## F13b Coagulation factor XIII B chain, Mus musculus

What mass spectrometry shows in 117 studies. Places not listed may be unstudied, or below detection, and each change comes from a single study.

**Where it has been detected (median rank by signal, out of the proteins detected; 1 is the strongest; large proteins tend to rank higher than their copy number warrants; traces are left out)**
  synovial fluid — rank 120 of 2000 (1 study)
  blood serum — rank 96 of 350 (7 studies, 78 to 160)
  afferent mesenteric lymph — rank 97 of 330 (1 study)
  efferent mesenteric lymph — rank 100 of 350 (1 study)
  blood plasma — rank 110 of 440 (19 studies, middle half 100 to 150)
  ascites — rank 250 of 1500 (2 studies, 220 to 280)
  calvaria — rank 510 of 4600 (1 study)
  blood plasma (Mus musculus with Candida albicans) — rank 180 of 450 (1 study)
  bronchoalveolar lavage fluid — rank 530 of 1900 (2 studies, 340 to 720)
  urine — rank 510 of 1300 (2 studies, 350 to 670)
  cerebrospinal fluid — rank 830 of 1800 (5 studies, 350 to 880)
  primary myoblasts — rank 1900 of 6000 (1 study)
  tendon — rank 1200 of 2300 (1 study)
  fetal liver HSPCs — rank 1600 of 3800 (1 study)
  forearm bone — rank 2200 of 6400 (1 study)
  pelvis — rank 2200 of 6100 (1 study)
  visceral adipose tissue — rank 2300 of 6300 (2 studies, 1700 to 2900)
  subcutaneous adipose tissue — rank 2300 of 6200 (2 studies, 1600 to 2900)
  heart — rank 2200 of 4700 (5 studies, 980 to 2500)
  thoracic aorta — rank 2800 of 7900 (1 study)
  subcutaneous white adipose tissue — rank 2500 of 6100 (3 studies, 1600 to 2900)
  left ventricle — rank 2300 of 4900 (1 study)
  heart left ventricle — rank 2400 of 5100 (2 studies, 2000 to 2900)
  right ventricle — rank 2500 of 5100 (1 study)
  right atrium — rank 2700 of 5500 (2 studies, 1900 to 3400)
  epididymal white adipose tissue — rank 2800 of 6200 (3 studies, 2300 to 3000)
  left atrium — rank 2700 of 5300 (2 studies, 2100 to 3400)
  sciatic nerve — rank 3300 of 6700 (4 studies, 2500 to 3900)
  brown adipose tissue — rank 3200 of 6000 (3 studies, 2200 to 3900)
  gonadal adipose tissue — rank 3800 of 6400 (1 study)
  femur — rank 3800 of 6200 (1 study)
  bloodstream-form parasites (Trypanosoma brucei brucei with Mus musculus) — rank 3600 of 5300 (1 study)
  liver — rank 4000 of 6400 (22 studies, middle half 3600 to 4500)
  lung — rank 4400 of 7900 (5 studies, 2600 to 6400)
  adipose tissue — rank 4100 of 6500 (1 study)
  kidney — rank 5100 of 7900 (5 studies, 3300 to 5400)
  neuroblastoma tumor — rank 5300 of 8200 (2 studies, 3900 to 6800)
  pancreas — rank 5400 of 7900 (1 study)
  brain — rank 5400 of 7800 (3 studies, 2500 to 7200)

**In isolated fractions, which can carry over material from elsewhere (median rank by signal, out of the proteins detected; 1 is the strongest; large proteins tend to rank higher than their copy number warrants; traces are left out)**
  cultured cancer cell lines, extracellular vesicles — rank 160 of 1400 (1 study)
  blood serum, glycoprotein enrichment — rank 110 of 600 (1 study)
  blood serum, HDL — rank 110 of 610 (1 study)
  blood serum, depleted of abundant proteins — rank 150 of 760 (4 studies, 110 to 420)
  liver, extracellular matrix — rank 400 of 2800 (1 study)
  primary hepatocytes, culture medium — rank 420 of 2900 (1 study)
  blood plasma, extracellular vesicles — rank 380 of 1500 (3 studies, 160 to 530)
  heart, decellularized extracellular matrix — rank 730 of 2600 (1 study)

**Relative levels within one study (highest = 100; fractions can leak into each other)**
  right atrium 100, left atrium 77, left ventricle 51, right ventricle 44
  sciatic nerve 100

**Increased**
  adenine-induced chronic kidney disease vs control diet, both vehicle-treated — tibial bone marrow of adult male C57BL/6JCrl mice — 1.7-fold (n=5)
  4 weeks vs 1 week of age — brain of C57BL/6J mice — 1.6-fold (n=9)
  DSS colitis day 10 vs healthy — decellularized extracellular matrix of colon from mice — 2-fold (n=5)
  microgravity vs artificial 1 g, both during spaceflight — femoral diaphysis of C57BL/6J mice flown on the International Space Station — 2.2-fold (n=5)
  DEN-induced tumor vs saline-treated liver — mitochondria isolated from liver of adult C3H/HeJ mice — 5.8-fold (n=8)
  DEN-induced tumor vs nontumor tissue of DEN-treated mice — mitochondria isolated from liver of adult C3H/HeJ mice — 3.5-fold (n=9)
  CDAHFD vs regular chow — liver of mice — 1.8-fold (n=6)
  CCl4 vs olive oil control — liver of male C57BL/6 mice — 1.4-fold (n=3)
  advanced NASH (fibrotic) vs normal — liver of mice — 1.7-fold (n=8)
  old (24 months) vs young (3 months) — whole lung of C57BL/6 mice — quantified only in old (n=4)
  poly(I:C) (10 µg/ml, 24 h) vs untrained — macrophages differentiated in culture from mouse Hoxb8 progenitors with M-CSF — 2.1-fold (n=4)
  cerulein-induced acute pancreatitis vs sham — pancreas of mice — 2.1-fold (n=6)
  proximal tubule megalin deletion vs Cre-negative control, before cardiac arrest and CPR — 24 h urine collections from adult LRP2(fl/fl);apoE-Cre mice — 9.5-fold (n=2)

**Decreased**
  LPS and IL-4 (24 h) vs naive — CD19+ B cells sorted from lymph nodes of adult C57BL/6 mice — 2.2-fold (n=3)
  anti-IgM (40 h) vs naive — B cells purified from lymph nodes of adult C57BL/6 mice — 2.2-fold (n=3)
  anti-IgM + anti-CD40 + IL-4 (40 h) vs naive — B cells purified from lymph nodes of adult C57BL/6 mice — 5.9-fold (n=3)
  anti-IgM + IL-4 (40 h) vs naive — B cells purified from lymph nodes of adult C57BL/6 mice — 14-fold (n=3)
  Lyve-1 knockout vs wild type — blood plasma of adult C57BL/6 mice — 1.9-fold (n=6)
  Candida albicans infection vs naive, in wild-type mice — blood plasma of C57BL/6J wild-type mice — 2.3-fold (n=6)
  yeast infection (72 h) vs naive, in wild-type mice — blood plasma of 8-week-old C57BL/6J wild-type mice — 2.3-fold (n=6)
  5 days after Trypanosoma brucei brucei infection vs before infection, in control Black mice — blood plasma of C57BL/6 (Black) mice — 5.1-fold (n=4)
  5 days after Trypanosoma brucei brucei infection vs before infection, in haptoglobin-knockout mice — blood plasma of haptoglobin-knockout mice — 3.8-fold (n=4)
  12 days after Trypanosoma brucei brucei infection vs before infection, in control Black mice — blood plasma of C57BL/6 (Black) mice — 5-fold (n=3)
  12 days after Trypanosoma brucei brucei infection vs before infection, in haptoglobin-knockout mice — blood plasma of haptoglobin-knockout mice — 3-fold (n=3)
  malaria-associated ARDS at 7 days post-infection vs uninfected control — serum of adult male DBA/2 mice — 3.7-fold (n=4)
  malaria-associated ARDS at 9 days post-infection vs uninfected control — serum of adult male DBA/2 mice — 3.3-fold (n=4)
  malaria-associated ARDS at 9 days post-infection vs uninfected control — TCA/acetone-precipitated serum of adult male DBA/2 mice — 2.1-fold (n=4)
  pexidartinib (PLX3397) microglia depletion vs untreated control — cerebrospinal fluid of 3-month-old C57BL/6J mice — 2.2-fold (n=9)
  Alpk3 W1538X mutant (control AAV9) vs wild type — hearts of adult C57BL/6J mice — 1.6-fold (n=5)
  wild-type Citrobacter rodentium infection vs uninfected — intestinal epithelial cells isolated from the colon of mice — 1.4-fold (n=2)
  NPLC0393 vs no NPLC0393, both with CCl4 — liver of male C57BL/6 mice — 1.5-fold (n=3)
  Adh5 knockout vs wild type, both bleomycin-treated — lung of adult C57BL/6J mice — 1.4-fold (n=3)
  cold (5 °C) vs thermoneutral (30 °C), 3 weeks — subcutaneous white adipose tissue of male C57BL/6J mice — 1.5-fold (n=5)

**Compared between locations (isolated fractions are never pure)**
  kidney vs brain — Mus musculus — 2.1-fold higher (n=2)
  kidney vs liver, ZT4 — Mus musculus nuclear extract — 1.9-fold higher (n=3)
  liver vs brain — Mus musculus — 2.2-fold higher (n=2)
  lung vs liver, ZT7 — Mus musculus nuclear extract — 1.7-fold higher (n=3)
  lung vs liver, ZT10 — Mus musculus nuclear extract — 1.8-fold higher (n=3)
  right atrium vs right ventricle — heart tissue of mice — 2.1-fold higher (n=3)